**RPS8 (40S ribosomal protein S8), Equus caballus**

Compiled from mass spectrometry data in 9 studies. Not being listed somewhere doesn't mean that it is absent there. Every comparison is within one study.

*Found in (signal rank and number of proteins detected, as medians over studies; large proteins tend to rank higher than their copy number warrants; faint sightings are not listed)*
  articular cartilage  no. 80 of 3000 (1 study)
  endometrium  no. 210 of 2000 (1 study)
  dental pulp  no. 190 of 880 (1 study)
  yolk sac fluid  no. 210 of 660 (1 study)
  right ventricle  no. 630 of 4600 (1 study)
  superficial digital flexor tendon  no. 630 of 4600 (1 study)
  common digital extensor tendon  no. 640 of 3800 (1 study)
  left ventricle  no. 630 of 3600 (2 studies, 570 to 680)
  left atrium  no. 580 of 3100 (3 studies, 560 to 1600)
  right atrium  no. 710 of 3900 (2 studies, 630 to 790)
  myofibroblasts  no. 720 of 3200 (1 study)
  deep digital flexor tendon  no. 900 of 3900 (1 study)